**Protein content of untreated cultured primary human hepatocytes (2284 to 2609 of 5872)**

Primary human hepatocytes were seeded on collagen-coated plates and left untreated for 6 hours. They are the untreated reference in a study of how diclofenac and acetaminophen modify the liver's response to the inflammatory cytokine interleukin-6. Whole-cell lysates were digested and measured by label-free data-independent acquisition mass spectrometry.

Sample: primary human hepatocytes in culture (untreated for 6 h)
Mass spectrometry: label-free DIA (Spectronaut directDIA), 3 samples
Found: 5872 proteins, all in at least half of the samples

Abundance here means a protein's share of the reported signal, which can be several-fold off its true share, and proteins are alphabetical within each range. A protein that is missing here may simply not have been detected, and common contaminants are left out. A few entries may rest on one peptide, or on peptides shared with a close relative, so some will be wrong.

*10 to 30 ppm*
gene,description
AAMDC,Mth938 domain-containing protein
AARSD1,Alanyl-tRNA editing protein Aarsd1
AASDHPPT,L-aminoadipate-semialdehyde dehydrogenase-phosphopantetheinyl transferase
ABCA8,ABC-type organic anion transporter ABCA8
ABCB1,ATP-dependent translocase ABCB1
ABCB10,"ATP-binding cassette sub-family B member 10, mitochondrial"
ABCB7,"Iron-sulfur clusters transporter ABCB7, mitochondrial"
ABCC11,ATP-binding cassette sub-family C member 11
ABCF3,ATP-binding cassette sub-family F member 3
ACP6,Lysophosphatidic acid phosphatase type 6
ACSL4,Long-chain-fatty-acid--CoA ligase 4
ACY3,N-acyl-aromatic-L-amino acid amidohydrolase (carboxylate-forming)
AKAP1,"A-kinase anchor protein 1, mitochondrial"
AMFR,E3 ubiquitin-protein ligase AMFR
ANKFY1,Rabankyrin-5
ANP32E,Acidic leucine-rich nuclear phosphoprotein 32 family member E
ANXA9,Annexin A9
APOL3,Apolipoprotein L3
APPL1,DCC-interacting protein 13-alpha
ARFGAP3,ADP-ribosylation factor GTPase-activating protein 3
ARHGEF2,Rho guanine nucleotide exchange factor 2
ARL3,ADP-ribosylation factor-like protein 3
ARMC10,Armadillo repeat-containing protein 10
ASPG,60 kDa lysophospholipase
ATL2,Atlastin-2
ATP13A1,Endoplasmic reticulum transmembrane helix translocase
ATPAF1,ATP synthase mitochondrial F1 complex assembly factor 1
BAG6,Large proline-rich protein BAG6
BAIAP2,BAR/IMD domain-containing adapter protein 2
BOK,Bcl-2-related ovarian killer protein
BTF3L4,Transcription factor BTF3 homolog 4
BZW2,eIF5-mimic protein 1
C1R,Complement C1r subcomponent
C2,Complement C2
C6orf120,UPF0669 protein C6orf120
CAB39,Calcium-binding protein 39
CAPN5,Calpain-5
CASK,Peripheral plasma membrane protein CASK
CCDC93,Coiled-coil domain-containing protein 93
CDC5L,Cell division cycle 5-like protein
CDKN2AIP,CDKN2A-interacting protein
CDS2,Phosphatidate cytidylyltransferase 2
CFH,Complement factor H
CFI,Complement factor I
CHID1,Chitinase domain-containing protein 1
CHMP4A,Charged multivesicular body protein 4a
CHMP5,Charged multivesicular body protein 5
CIAPIN1,Anamorsin
CLCC1,Chloride channel CLIC-like protein 1
CLIP1,CAP-Gly domain-containing linker protein 1
CLNS1A,Methylosome subunit pICln
CLPTM1L,Lipid scramblase CLPTM1L
CNIH4,Protein cornichon homolog 4
CNOT1,CCR4-NOT transcription complex subunit 1
COPS6,COP9 signalosome complex subunit 6
COPS7A,COP9 signalosome complex subunit 7a
COPS8,COP9 signalosome complex subunit 8
COQ7,"NADPH-dependent 3-demethoxyubiquinone 3-hydroxylase, mitochondrial"
CPD,Carboxypeptidase D
CPM,Carboxypeptidase M
CPSF1,Cleavage and polyadenylation specificity factor subunit 1
CRLS1,Cardiolipin synthase (CMP-forming)
CRNKL1,Crooked neck-like protein 1
CRYZL1,Quinone oxidoreductase-like protein 1
CTPS1,CTP synthase 1
CTSC,Dipeptidyl peptidase 1
CUL4A,Cullin-4A
CYB561D2,Transmembrane reductase CYB561D2
CYBC1,Cytochrome b-245 chaperone 1
CYP7B1,Cytochrome P450 7B1
DCAF11,DDB1- and CUL4-associated factor 11
DCTD,Deoxycytidylate deaminase
DDX18,ATP-dependent RNA helicase DDX18
DDX27,Probable ATP-dependent RNA helicase DDX27
DDX42,ATP-dependent RNA helicase DDX42
DDX50,ATP-dependent RNA helicase DDX50
DERL2,Derlin-2
DESI1,Desumoylating isopeptidase 1
DGAT1,Diacylglycerol O-acyltransferase 1
DHODH,"Dihydroorotate dehydrogenase (quinone), mitochondrial"
DIS3,Exosome complex exonuclease RRP44
DMAC2L,"ATP synthase subunit s, mitochondrial"
DNAJC1,DnaJ homolog subfamily C member 1
DSG3,Desmoglein-3
EFHD1,EF-hand domain-containing protein D1
EIF2B2,Translation initiation factor eIF2B subunit beta
EIF2B3,Translation initiation factor eIF2B subunit gamma
ELOC,Elongin-C
ELOVL5,Very long chain fatty acid elongase 5
EMD,Emerin
ENOPH1,Enolase-phosphatase E1
EPB41,Protein 4.1
EPM2A,Laforin
EPN1,Epsin-1
ESPN,Espin
ESYT2,Extended synaptotagmin-2
FAM98B,Protein FAM98B
FARP1,"FERM, ARHGEF and pleckstrin domain-containing protein 1"
FKBP8,Peptidyl-prolyl cis-trans isomerase FKBP8
FLAD1,FAD synthase
FLOT1,Flotillin-1
FLOT2,Flotillin-2
FNDC3A,Fibronectin type-III domain-containing protein 3A
FOXRED1,FAD-dependent oxidoreductase domain-containing protein 1
GAPVD1,GTPase-activating protein and VPS9 domain-containing protein 1
GAR1,H/ACA ribonucleoprotein complex subunit 1
GAS2,Growth arrest-specific protein 2
GATD1,Glutamine amidotransferase-like class 1 domain-containing protein 1
GCKR,Glucokinase regulatory protein
GET4,Golgi to ER traffic protein 4 homolog
GHDC,GH3 domain-containing protein
GLG1,Golgi apparatus protein 1
GLRX,Glutaredoxin-1
GLUD2,"Glutamate dehydrogenase 2, mitochondrial"
GLYATL1B,Putative glycine N-acyltransferase-like protein 1B
GMDS,"GDP-mannose 4,6 dehydratase"
GNS,N-acetylglucosamine-6-sulfatase
GOLPH3,Golgi phosphoprotein 3
GORASP2,Golgi reassembly-stacking protein 2
GPAM,"Glycerol-3-phosphate acyltransferase 1, mitochondrial"
GPNMB,Transmembrane glycoprotein NMB
GTF2I,General transcription factor II-I
GTPBP1,GTP-binding protein 1
HACD2,Very-long-chain (3R)-3-hydroxyacyl-CoA dehydratase 2
HDDC3,"Guanosine-3',5'-bis(diphosphate) 3'-pyrophosphohydrolase MESH1"
HGS,Hepatocyte growth factor-regulated tyrosine kinase substrate
HMBS,Porphobilinogen deaminase
HPR,Haptoglobin-related protein
HSCB,Iron-sulfur cluster co-chaperone protein HscB
HSD17B7,3-keto-steroid reductase/17-beta-hydroxysteroid dehydrogenase 7
HSD3B7,3 beta-hydroxysteroid dehydrogenase type 7
HSPA13,Heat shock 70 kDa protein 13
HSPA4L,Heat shock 70 kDa protein 4L
HYI,Putative hydroxypyruvate isomerase
IAH1,Isoamyl acetate-hydrolyzing esterase 1 homolog
IDNK,Probable gluconokinase
IFI35,Interferon-induced 35 kDa protein
IGF2R,Cation-independent mannose-6-phosphate receptor
IMPA1,Inositol monophosphatase 1
INF2,Inverted formin-2
IRGQ,Immunity-related GTPase family Q protein
IRS1,Insulin receptor substrate 1
IST1,IST1 homolog
ITGA5,Integrin alpha-5
ITGAV,Integrin alpha-V
JAGN1,Protein jagunal homolog 1
JAK1,Tyrosine-protein kinase JAK1
JUP,Junction plakoglobin
KANK1,KN motif and ankyrin repeat domain-containing protein 1
KDSR,3-ketodihydrosphingosine reductase
KIAA1217,Sickle tail protein homolog
KIF13B,Kinesin-like protein KIF13B
KPNA1,Importin subunit alpha-5
KPNA3,Importin subunit alpha-4
KRTCAP2,Dolichyl-diphosphooligosaccharide--protein glycosyltransferase subunit KCP2
LAGE3,EKC/KEOPS complex subunit LAGE3
LARP7,La-related protein 7
LIN7A,Protein lin-7 homolog A
LIN7C,Protein lin-7 homolog C
LMNB2,Lamin-B2
LONP2,"Lon protease homolog 2, peroxisomal"
LPGAT1,Acyl-CoA:lysophosphatidylglycerol acyltransferase 1
LRRC40,Leucine-rich repeat-containing protein 40
LRRFIP2,Leucine-rich repeat flightless-interacting protein 2
MAN1A2,"Mannosyl-oligosaccharide 1,2-alpha-mannosidase IB"
MAN2C1,Alpha-mannosidase 2C1
MAP7,Ensconsin
MCTS1,Malignant T-cell-amplified sequence 1
ME2,"NAD-dependent malic enzyme, mitochondrial"
METTL1,tRNA (guanine-N(7)-)-methyltransferase
METTL3,N(6)-adenosine-methyltransferase catalytic subunit METTL3
MICOS10,MICOS complex subunit MIC10
MOB1A,MOB kinase activator 1A
MOCOS,Molybdenum cofactor sulfurase
MOV10,Helicase MOV-10
MRPL1,Large ribosomal subunit protein uL1m
MRPL49,Large ribosomal subunit protein mL49
MRPS16,Small ribosomal subunit protein bS16m
MRPS17,Small ribosomal subunit protein uS17m
MRPS7,Small ribosomal subunit protein uS7m
MRRF,"Ribosome-recycling factor, mitochondrial"
MT-ND2,NADH-ubiquinone oxidoreductase chain 2
MT1H,Metallothionein-1H
MTA2,Metastasis-associated protein MTA2
MTX2,Metaxin-2
NAE1,NEDD8-activating enzyme E1 regulatory subunit
NARS2,Asparaginyl-tRNA synthetase
NBAS,NBAS subunit of NRZ tethering complex
NCK1,SH2/SH3 adapter protein NCK1
NDUFAB1,"Acyl carrier protein, mitochondrial"
NDUFAF3,NADH dehydrogenase [ubiquinone] 1 alpha subcomplex assembly factor 3
NECAP2,Adaptin ear-binding coat-associated protein 2
NEDD8,Ubiquitin-like protein NEDD8
NEK9,Serine/threonine-protein kinase Nek9
NFKBIB,NF-kappa-B inhibitor beta
NFS1,Cysteine desulfurase
NLRX1,NLR family member X1
NMNAT1,Nicotinamide/nicotinic acid mononucleotide adenylyltransferase 1
NOLC1,Nucleolar and coiled-body phosphoprotein 1
NTPCR,Cancer-related nucleoside-triphosphatase
NUDCD2,NudC domain-containing protein 2
NUDT9,"ADP-ribose pyrophosphatase, mitochondrial"
NUFIP2,FMR1-interacting protein NUFIP2
NUMB,Protein numb homolog
NUP88,Nuclear pore complex protein Nup88
ODR4,Protein odr-4 homolog
OGA,Protein O-GlcNAcase
OGFR,Opioid growth factor receptor
ORMDL1,ORM1-like protein 1
PALMD,Palmdelphin
PAXX,Protein PAXX
PDCD5,Programmed cell death protein 5
PES1,Pescadillo homolog
PEX6,Peroxisomal ATPase PEX6
PFDN2,Prefoldin subunit 2
PFKFB1,"6-phosphofructo-2-kinase/fructose-2,6-bisphosphatase 1"
PI4K2A,Phosphatidylinositol 4-kinase type 2-alpha
PLIN3,Perilipin-3
PLXNB2,Plexin-B2
POLG,DNA polymerase subunit gamma-1
POLR2A,DNA-directed RNA polymerase II subunit RPB1
POLR2B,DNA-directed RNA polymerase II subunit RPB2
PPAT,Amidophosphoribosyltransferase
PPIL3,Peptidyl-prolyl cis-trans isomerase-like 3
PPOX,Protoporphyrinogen oxidase
PPP2CA,Serine/threonine-protein phosphatase 2A catalytic subunit alpha isoform
PPP6R2,Serine/threonine-protein phosphatase 6 regulatory subunit 2
PRAF2,PRA1 family protein 2
PRKAB2,5'-AMP-activated protein kinase subunit beta-2
PRPF31,U4/U6 small nuclear ribonucleoprotein Prp31
PRPF40A,Pre-mRNA-processing factor 40 homolog A
PRPSAP2,Phosphoribosyl pyrophosphate synthase-associated protein 2
PSMG1,Proteasome assembly chaperone 1
PTGES2,Prostaglandin E synthase 2
PTPRQ,Phosphatidylinositol phosphatase PTPRQ
RABGGTB,Geranylgeranyl transferase type-2 subunit beta
RABL3,Rab-like protein 3
RANBP3,Ran-binding protein 3
RBM4B,RNA-binding protein 4B
RDH13,Retinol dehydrogenase 13
RELA,Transcription factor p65
RHEB,GTP-binding protein Rheb
RIGI,Antiviral innate immune response receptor RIG-I
RIPK1,Receptor-interacting serine/threonine-protein kinase 1
ROCK2,Rho-associated protein kinase 2
RPA2,Replication protein A 32 kDa subunit
RPS6KA3,Ribosomal protein S6 kinase alpha-3
RTCA,RNA 3'-terminal phosphate cyclase
SAA4,Serum amyloid A-4 protein
SAP18,Histone deacetylase complex subunit SAP18
SART3,"Spliceosome associated factor 3, U4/U6 recycling protein"
SCAMP3,Secretory carrier-associated membrane protein 3
SCAMP4,Secretory carrier-associated membrane protein 4
SCD,Stearoyl-CoA desaturase
SCRIB,Protein scribble homolog
SEC23B,Protein transport protein Sec23B
SERPINF1,Pigment epithelium-derived factor
SERPINF2,Alpha-2-antiplasmin
SETD7,Histone-lysine N-methyltransferase SETD7
SH2D4A,SH2 domain-containing protein 4A
SH3BGRL3,SH3 domain-binding glutamic acid-rich-like protein 3
SH3GL1,Endophilin-A2
SHFL,Shiftless antiviral inhibitor of ribosomal frameshifting protein
SLC22A3,Solute carrier family 22 member 3
SLC25A16,Solute carrier family 25 member 16
SLC27A4,Long-chain fatty acid transport protein 4
SLC31A1,High affinity copper uptake protein 1
SLC33A1,Acetyl-coenzyme A transporter 1
SLC43A3,Equilibrative nucleobase transporter 1
SLC46A3,Lysosomal proton-coupled steroid conjugate and bile acid symporter SLC46A3
SLCO1B1,Solute carrier organic anion transporter family member 1B1
SMAD3,Mothers against decapentaplegic homolog 3
SMAP2,Stromal membrane-associated protein 2
SNRNP40,U5 small nuclear ribonucleoprotein 40 kDa protein
SNRPC,U1 small nuclear ribonucleoprotein C
SNW1,SNW domain-containing protein 1
SNX1,Sorting nexin-1
SNX4,Sorting nexin-4
SNX6,Sorting nexin-6
SPAG9,C-Jun-amino-terminal kinase-interacting protein 4
SRP19,Signal recognition particle 19 kDa protein
SRSF5,Serine/arginine-rich splicing factor 5
STARD5,StAR-related lipid transfer protein 5
STUB1,E3 ubiquitin-protein ligase CHIP
STX12,Syntaxin-12
SUMO1,Small ubiquitin-related modifier 1
SUN2,SUN domain-containing protein 2
SUPT6H,Transcription elongation factor SPT6
TAT,Tyrosine aminotransferase
TATDN1,Deoxyribonuclease TATDN1
TBC1D24,TBC1 domain family member 24
TBCB,Tubulin-folding cofactor B
TCERG1,Transcription elongation regulator 1
TEX264,Testis-expressed protein 264
TFB2M,"Dimethyladenosine transferase 2, mitochondrial"
TFR2,Transferrin receptor protein 2
THBS1,Thrombospondin-1
TIAL1,Nucleolysin TIAR
TIMM17B,Mitochondrial import inner membrane translocase subunit Tim17-B
TIMM23,Mitochondrial import inner membrane translocase subunit Tim23
TMEM192,Transmembrane protein 192
TMEM214,Transmembrane protein 214
TMEM70,"Transmembrane protein 70, mitochondrial"
TMX4,Thioredoxin-related transmembrane protein 4
TNS1,Tensin-1
TNS3,Tensin-3
TP53RK,EKC/KEOPS complex subunit TP53RK
TRMT112,Multifunctional methyltransferase subunit TRM112-like protein
TRMU,Mitochondrial tRNA-specific 2-thiouridylase 1
TSN,Translin
TTN,Titin
TXNDC12,Thioredoxin domain-containing protein 12
UBAP2L,Ubiquitin-associated protein 2-like
UBTF,Nucleolar transcription factor 1
UGT2A3,UDP-glucuronosyltransferase 2A3
USP10,Ubiquitin carboxyl-terminal hydrolase 10
USP47,Ubiquitin carboxyl-terminal hydrolase 47
VASP,Vasodilator-stimulated phosphoprotein
VPS36,Vacuolar protein-sorting-associated protein 36
WASH3P/WASH2P,Putative WAS protein family homolog 3
WBP11,WW domain-binding protein 11
WBP2,WW domain-binding protein 2
XPO7,Exportin-7
YES1,Tyrosine-protein kinase Yes
YTHDF3,YTH domain-containing family protein 3
ZNF18,Zinc finger protein 18